Homo sapiens FAS-associated death domain protein (FADD) (entries 1 to 204 of 408)

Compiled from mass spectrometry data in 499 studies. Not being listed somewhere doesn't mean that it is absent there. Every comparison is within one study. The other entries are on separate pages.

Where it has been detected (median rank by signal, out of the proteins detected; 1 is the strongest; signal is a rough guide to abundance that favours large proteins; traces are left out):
  OECM-1 cells [#600 of 6700 (1 study)]
  hematopoietic stem cells [#600 of 3500 (1 study)]
  A431 cells [#960 of 6200 (4 studies, 770 to 4300)]
  MDA-MB-415 cells [#880 of 4000 (1 study)]
  jejunal enteroids [#1200 of 6700 (1 study)]
  SK-MEL-239 cells [#970 of 4700 (1 study)]
  A431/CCKBR cells [#860 of 3500 (1 study)]
  SK-MEL-2 cells [#1200 of 6600 (1 study)]
  epithelial cells [#780 of 2900 (1 study)]
  NCI-H1975 cells [#1300 of 7900 (1 study)]
  jejunal mucosa [#1300 of 6400 (1 study)]
  RPE1 cells [#1200 of 4600 (3 studies, 1000 to 3400)]
  EBC-1 cells [#1300 of 5000 (2 studies, 1200 to 1500)]
  QBI-293 cells [#1600 of 7000 (1 study)]
  intestinal epithelial cell monolayers [#1600 of 5500 (1 study)]
  SK-MEL-147 cells [#1900 of 8000 (1 study)]
  naive T cells [#1600 of 5400 (1 study)]
  umbilical vein endothelial cells [#1600 of 5400 (3 studies, 930 to 2900)]
  SW620 cells [#1700 of 6500 (3 studies, 920 to 4700)]
  jejunal enterocytes [#1800 of 6200 (1 study)]
  BLM cells [#2100 of 7700 (1 study)]
  HMEC-1 cells [#1400 of 3300 (1 study)]
  pancreatic cancer cell lines [#1400 of 3500 (1 study)]
  H1975 cells [#1300 of 3000 (1 study)]
  pancreas [#2000 of 6200 (1 study)]
  LX-2 cells [#2200 of 7300 (2 studies, 1800 to 2600)]
  A549 cells (Homo sapiens with Influenza B virus) [#1900 of 5300 (1 study)]
  KGN cells [#1700 of 4200 (2 studies, 1100 to 2400)]
  NT2-D1 cells [#1800 of 4800 (1 study)]
  T47D cells [#1900 of 4800 (3 studies, 1600 to 3800)]
  HEK293T cells (Homo sapiens with Severe acute respiratory syndrome coronavirus 2) [#2000 of 5200 (1 study)]
  conventional CD4+ T cells [#1500 of 3000 (1 study)]
  colon organoids [#2400 of 7500 (1 study)]
  KG-1a cells [#2200 of 6000 (1 study)]
  Caco-2 cells [#2000 of 5200 (3 studies, 1600 to 2900)]
  exocrine pancreas parenchyma [#2200 of 5900 (1 study)]
  mesenchymal stem cells [#2500 of 7500 (1 study)]
  colon cancer cells [#2200 of 6100 (1 study)]
  ChiPS4 cells [#1800 of 3900 (1 study)]
  blood neutrophils [#1800 of 4000 (6 studies, 980 to 2600)]
  neutrophils [#1600 of 3200 (3 studies, 1600 to 1800)]
  HPAF-II cells [#1300 of 1900 (1 study)]
  regulatory T cells [#1600 of 3100 (1 study)]
  triple-negative breast cancer cells [#1400 of 2300 (1 study)]
  colorectal tumor [#2400 of 6600 (2 studies, 2100 to 2700)]
  myotubes [#2100 of 4800 (1 study)]
  22Rv1 cells [#2400 of 6700 (3 studies, 1800 to 4700)]
  NCI-H292 cells [#2300 of 6000 (1 study)]
  H9 embryonic stem cells [#2000 of 4600 (1 study)]
  melanoma [#2600 of 7400 (2 studies, 1600 to 3500)]
  IMR-90 cells [#2600 of 7500 (1 study)]
  AML cells [#2500 of 6600 (1 study)]
  LPS141 cells [#2500 of 6600 (1 study)]
  CD3+ T cells [#1700 of 3100 (1 study)]
  memory T cells [#2300 of 5500 (1 study)]
  NB4 cells [#2400 of 6000 (1 study)]
  colon goblet cells [#2600 of 6800 (1 study)]
  HUVEC [#2900 of 8500 (3 studies, 2800 to 3900)]
  lung [#2900 of 8800 (3 studies, 1600 to 5700)]
  H4 cells [#2200 of 5100 (1 study)]
  HUVEC-CS cells [#2400 of 5900 (1 study)]
  lymphoma cell lines [#3000 of 9100 (1 study)]
  Panc-1 cells [#2600 of 6600 (5 studies, 1600 to 3400)]
  WPMY-1 cells [#1800 of 3100 (1 study)]
  Ramos cells [#2600 of 6600 (3 studies, 2600 to 2700)]
  bone marrow mesenchymal progenitor cells [#1900 of 3500 (1 study)]
  Jurkat cells [#2600 of 6500 (11 studies, middle half 2200 to 3300)]
  OPM-2 cells [#2900 of 8100 (1 study)]
  DLD-1 cells [#2800 of 7800 (4 studies, 2600 to 3700)]
  A549 cells (Homo sapiens with Severe acute respiratory syndrome coronavirus 2) [#2200 of 4500 (3 studies, 2100 to 5000)]
  NCI-H2030 cells [#2600 of 6500 (2 studies, 2200 to 3000)]
  Caco-2 cells (Homo sapiens with Severe acute respiratory syndrome coronavirus 2) [#2300 of 4900 (1 study)]
  SK-N-BE(2)-C cells [#2200 of 4700 (1 study)]
  A1847 cells [#2200 of 4400 (1 study)]
  HEK293T cells [#2600 of 6400 (24 studies, middle half 2200 to 3300)]
  blood [#1900 of 3400 (1 study)]
  H4 neuroglioma cells [#2000 of 3500 (1 study)]
  ML-2 cells [#2500 of 5800 (1 study)]
  myoblasts (Homo sapiens with Zika virus) [#1900 of 3300 (1 study)]
  Calu-3 cells (Homo sapiens with Severe acute respiratory syndrome coronavirus 2) [#2600 of 5800 (2 studies, 2500 to 2700)]
  Huh1 cells [#2600 of 5900 (2 studies, 2500 to 2600)]
  platelets [#1900 of 3300 (2 studies, 1800 to 2000)]
  A549 cells (Homo sapiens with Influenza A virus) [#2900 of 7300 (2 studies, 2000 to 3700)]
  HL-60 cells [#2500 of 5500 (2 studies, 2400 to 2600)]
  MelJuSo cells [#2800 of 6700 (1 study)]
  myoblasts [#2000 of 3400 (1 study)]
  iPS cells [#2900 of 7100 (2 studies, 2300 to 3500)]
  RKO cells [#2900 of 7300 (3 studies, 2600 to 4400)]
  aortic smooth muscle cells [#2500 of 5300 (1 study)]
  colorectal cancer organoids [#2700 of 6400 (1 study)]
  PC-3 cells [#2900 of 7200 (6 studies, 1500 to 3800)]
  HMC3 cells [#3100 of 8200 (1 study)]
  MCF-7 cells [#2700 of 6100 (16 studies, middle half 1800 to 4000)]
  thymus [#1900 of 3100 (1 study)]
  KG-1 cells [#2700 of 6000 (1 study)]
  BEAS-2B cells [#2500 of 5100 (2 studies, 1600 to 3400)]
  peripheral blood leukemia cells [#2700 of 5600 (3 studies, 1100 to 3500)]
  Kasumi-1 cells [#2700 of 5900 (1 study)]
  U2OS cells [#2500 of 5000 (9 studies, middle half 2400 to 4300)]
  NCI-H23 cells [#2800 of 6100 (2 studies, 1300 to 4200)]
  skin organoid epidermis [#3000 of 7100 (1 study)]
  OCI-AML5 cells [#2700 of 5900 (1 study)]
  LS1034 cells [#3200 of 7900 (1 study)]
  teratoma [#2100 of 3400 (1 study)]
  leukemic stem/progenitor cells [#3200 of 7800 (1 study)]
  143B cells [#2400 of 4500 (1 study)]
  colon [#2800 of 5800 (2 studies, 2400 to 3100)]
  AMO-1 cells [#2300 of 3900 (2 studies, 1700 to 2800)]
  ME-1 cells [#2800 of 5800 (1 study)]
  RCC4 cells [#2900 of 6300 (1 study)]
  lung tumor [#3000 of 6600 (3 studies, 2600 to 3200)]
  enteroids [#2900 of 6300 (1 study)]
  HT-29 cells [#3300 of 8300 (4 studies, 2700 to 4600)]
  THP-1 macrophages [#2700 of 5500 (3 studies, 1600 to 2800)]
  CD4+CCR6+ T cells [#2600 of 5000 (1 study)]
  lung endothelial cells [#3400 of 8500 (1 study)]
  HEK293 cells [#3100 of 7000 (27 studies, middle half 2200 to 4000)]
  Mono-Mac-6 cells [#2900 of 6000 (1 study)]
  pancreatic stroma [#2700 of 5300 (1 study)]
  monocytes [#2300 of 3900 (1 study)]
  AsPC-1 cells [#2700 of 5300 (2 studies, 1700 to 3800)]
  keratinocytes [#2400 of 4100 (4 studies, 1000 to 2600)]
  organotypic epidermis [#3100 of 6700 (1 study)]
  JeKo-1 cells [#2800 of 5500 (1 study)]
  colon mucosa [#2100 of 3100 (2 studies, 2000 to 2200)]
  skin fibroblasts [#3000 of 6400 (2 studies, 1400 to 4700)]
  MCF10A cells [#3200 of 7400 (3 studies, 3000 to 3800)]
  kidney endothelial cells [#3500 of 8500 (1 study)]
  A549 cells [#3000 of 6400 (16 studies, middle half 2700 to 3600)]
  SQ20B cells [#2200 of 3200 (1 study)]
  stem cell-derived islets [#2600 of 4700 (1 study)]
  SET-2 cells [#2900 of 5900 (1 study)]
  Huh7 xenograft tumor (Homo sapiens with Mus musculus) [#2500 of 4400 (1 study)]
  A375 cells [#3000 of 6100 (9 studies, middle half 2200 to 3700)]
  BT40 cells [#2600 of 4600 (1 study)]
  articular chondrocytes [#3300 of 7200 (1 study)]
  N/TERT keratinocytes [#2600 of 4700 (1 study)]
  induced regulatory T cells [#2300 of 3500 (1 study)]
  SCC-25 cells [#2200 of 3300 (1 study)]
  mobilized peripheral blood CD34+ cells [#3500 of 8300 (1 study)]
  AML blasts [#2700 of 5000 (1 study)]
  vertebra [#2900 of 5700 (1 study)]
  BT-474 cells [#3000 of 5800 (4 studies, 2000 to 3700)]
  2102Ep cells [#2200 of 3200 (1 study)]
  OCI-AML2 cells [#2900 of 5200 (2 studies, 2500 to 3200)]
  MM.1S cells [#3300 of 6800 (5 studies, 2900 to 5700)]
  HaCaT cells [#3700 of 9000 (2 studies, 3400 to 4100)]
  MDA-MB-231 cells [#3000 of 5700 (17 studies, middle half 2000 to 3700)]
  U251 cells [#2900 of 5400 (1 study)]
  activated CD4+ T cells [#2300 of 3400 (1 study)]
  A549-ACE2 cells [#2900 of 5400 (2 studies, 2300 to 3600)]
  T24 cells [#3500 of 7700 (2 studies, 3300 to 3700)]
  pelvis bone marrow [#2900 of 5500 (1 study)]
  1321N1 cells [#4100 of 11000 (1 study)]
  A549 cells (Homo sapiens with Human adenovirus C serotype 5) [#3000 of 5600 (1 study)]
  HCT-15 cells [#3100 of 5900 (2 studies, 2700 to 3400)]
  vertebra bone marrow [#3000 of 5400 (1 study)]
  THP-1 cells (Homo sapiens with Semliki Forest virus) [#2800 of 4900 (1 study)]
  brain microvascular endothelial cells [#2800 of 4900 (5 studies, 1700 to 3800)]
  SK-OV-3 cells [#2700 of 4400 (2 studies, 2100 to 3200)]
  stem cell-derived cerebral organoids [#3000 of 5600 (1 study)]
  lentoid bodies [#3800 of 8700 (1 study)]
  induced pluripotent stem cells [#3600 of 7800 (13 studies, middle half 3100 to 4800)]
  brain endothelial cells [#3700 of 8500 (1 study)]
  iPSC-derived cardiac cells [#3400 of 6800 (1 study)]
  A2780 cells [#3500 of 7600 (2 studies, 3100 to 3900)]
  hepatic progenitor cells [#2400 of 3400 (1 study)]
  B cells [#2800 of 4900 (2 studies, 1800 to 3900)]
  microglia [#3500 of 7200 (1 study)]
  cardiac endothelial cells [#3700 of 8400 (1 study)]
  cancer cell lines [#3400 of 6900 (2 studies, 3000 to 3800)]
  DU145 cells [#3200 of 6200 (2 studies, 3000 to 3400)]
  trophectoderm-like cells [#3800 of 8600 (1 study)]
  DKFZ-BT40 cells [#3100 of 5600 (1 study)]
  Mast97 cells [#3800 of 8700 (1 study)]
  Burkitt lymphoma tumor [#2900 of 4900 (1 study)]
  Hs 578T cells [#3100 of 5500 (1 study)]
  BT-20 cells [#2600 of 4000 (1 study)]
  SW480 cells [#3800 of 8200 (4 studies, 1900 to 4600)]
  HAP1 cells [#3500 of 7200 (7 studies, 2500 to 5900)]
  dermal fibroblasts [#3500 of 7100 (2 studies, 3200 to 3800)]
  MAST109 cells [#3900 of 8700 (1 study)]
  head and neck squamous cell carcinoma tumor [#4000 of 9200 (1 study)]
  ovarian tumor [#3600 of 7300 (3 studies, 2800 to 3900)]
  MM6 cells [#3200 of 5900 (1 study)]
  thyroid gland [#2600 of 4000 (1 study)]
  pancreatic duct-like organoids [#3000 of 5200 (2 studies, 2900 to 3100)]
  SD-1 cells [#3200 of 5700 (1 study)]
  H441 cells [#3700 of 7700 (2 studies, 3600 to 3800)]
  low-grade serous ovarian carcinoma cell lines [#3100 of 5500 (1 study)]
  pancreatic cancer cells [#3500 of 7000 (2 studies, 1800 to 5200)]
  MOLM-13 cells [#3700 of 7600 (2 studies, 3300 to 4000)]
  transplanted colon organoids [#2900 of 4700 (1 study)]
  MRC-5 cells (Homo sapiens with Simian adenovirus Y25 with Severe acute respiratory syndrome coronavirus 2) [#3300 of 5900 (1 study)]
  A549-ACE2 cells (Homo sapiens with Severe acute respiratory syndrome coronavirus 2) [#3100 of 5400 (2 studies, 2400 to 3900)]
  K562 cells [#3500 of 6500 (12 studies, middle half 2800 to 4300)]
  cerebral organoids [#3600 of 6800 (4 studies, 2900 to 5000)]
  cancer-associated fibroblasts [#3400 of 6400 (1 study)]
  OKF6/TERT1 cells [#2800 of 4100 (1 study)]
  SNU-C5 cells (Homo sapiens with Escherichia coli) [#4100 of 9100 (1 study)]
  liver endothelial cells [#4000 of 8400 (1 study)]
  EOL-1 cells [#3300 of 5900 (1 study)]
  MRC-5 cells [#3400 of 5900 (1 study)]
  KCNR cells [#4100 of 8700 (1 study)]